## Trypanosoma cruzi Tc00.1047053508677.80 (NADP-dependent alcohol hydrogenase, putative)

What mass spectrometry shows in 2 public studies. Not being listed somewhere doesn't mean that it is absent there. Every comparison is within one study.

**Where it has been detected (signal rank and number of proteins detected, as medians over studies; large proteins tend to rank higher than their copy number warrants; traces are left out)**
• epimastigotes	rank 670 of 7500 (1 study)
• cultured cells	rank 400 of 1900 (1 study)
• trypomastigotes	rank 1100 of 3400 (1 study)

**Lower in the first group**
• Trypanosoma cruzi CL Brener parasites; amastigote vs epimastigote stage: 11x (n=8)